Title: Whole-animal proteome of Caenorhabditis elegans tent-5(tm3504) mutant versus wild-type L4 larvae

TENT-5 is a member of the TENT5 (FAM46) family of cytoplasmic non-canonical poly(A) polymerases, which lengthen the poly(A) tails of existing mRNAs and can thereby increase their stability and translation. Whole L4 larvae carrying the tent-5(tm3504) loss-of-function allele were compared with wild-type L4 larvae by label-free proteomics. The aim was to find proteins whose expression depends on TENT-5.

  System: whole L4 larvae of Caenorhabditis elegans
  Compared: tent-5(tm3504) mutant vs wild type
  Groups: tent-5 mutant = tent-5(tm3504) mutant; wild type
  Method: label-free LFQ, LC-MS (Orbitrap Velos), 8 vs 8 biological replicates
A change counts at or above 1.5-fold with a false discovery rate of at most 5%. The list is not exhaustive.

Of 1692 proteins compared, 4 were higher and 15 lower in “tent-5 mutant” than in “wild type”.

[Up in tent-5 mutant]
gene,accession,description,factor
col-38,Q20754,Cuticle collagen 38,2.2-fold
acox-1.2,O62137,Acyl-coenzyme A oxidase acox-1.2,1.8-fold
CELE_E01G4.6,G5EDV0,CPG4 domain-containing protein,1.7-fold
argk-1,O45518,arginine kinase,1.6-fold

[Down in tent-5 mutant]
symbol,accession,name,factor
hrg-11.3,G5ECR0,C-type LECtin,3.9-fold
pud-3,G5EEV5,5C820,3.5-fold
CELE_F45D11.15,G5EFS5,B30.2/SPRY domain-containing protein,2.4-fold
ctsa-1.2,P52715,Serine carboxypeptidase ctsa-1.2,2.2-fold
pud-2.1,G5EBF3,Up-regulated in Daf-2 domain-containing protein,2.1-fold
pud-1.2,G5EET8,Up-regulated in Daf-2 domain-containing protein,2-fold
clec-150,O44871,C-type lectin domain-containing protein,1.9-fold
CELE_T21H3.1,H2KZV5,Fungal lipase-type domain-containing protein,1.9-fold
spig-9,Q20724,Minor capsid protein,1.9-fold
cpr-1,P25807,Gut-specific cysteine proteinase,1.8-fold
CELE_T04A11.1,G5EG50,Phenazine biosynthesis-like domain-containing protein,1.6-fold
asp-6,O01530,Aspartic protease 6,1.6-fold
aagr-2,Q21750,P-type domain-containing protein,1.6-fold
sip-1,Q20363,Stress-induced protein 1,1.6-fold
cpr-9,Q20950,Peptidase C1A papain C-terminal domain-containing protein,1.5-fold

Most proteins that fall in the mutant are secreted or signal-peptide proteins typical of the worm intestine's defence against pathogens. They include C-type lectins (hrg-11.3, clec-150), the pud family proteins, and the cysteine and aspartic proteases cpr-1, cpr-9 and asp-6. One mutant replicate shows little of this shift, and the comparison rests on a single mutant strain, so part of the difference could reflect genetic background or small differences in developmental timing. The cuticle collagen col-38, which is higher in the mutant, is particularly sensitive to timing.